Aspartate carbamoyltransferase catalytic subunit (pyrB) in Streptococcus pneumoniae [Q97QE2]

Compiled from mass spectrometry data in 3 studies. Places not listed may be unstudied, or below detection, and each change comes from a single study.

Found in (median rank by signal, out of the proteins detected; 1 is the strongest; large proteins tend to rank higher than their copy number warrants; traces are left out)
- cultured cells: rank 370 of 1100 (3 studies, 290 to 470)

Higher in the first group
- in vivo-mimicking metal medium (IVM-CDM) vs standard CDM — Streptococcus pneumoniae strain BHN418 cultured to exponential phase — 1.5-fold (n=3)
- SPD_0839 overexpression vs empty plasmid control — Streptococcus pneumoniae serotype 2 strain D39 cells — 2.3-fold (n=3)